Mytilus galloprovincialis MGAL_10B045046, Kinesin-like protein

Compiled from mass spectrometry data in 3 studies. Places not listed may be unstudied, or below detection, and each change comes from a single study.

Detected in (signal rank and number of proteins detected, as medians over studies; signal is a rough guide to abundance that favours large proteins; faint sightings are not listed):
- gill	rank 540 of 3600 (1 study)
- hemocytes	rank 480 of 1100 (1 study)
- oocytes	rank 1100 of 2700 (1 study)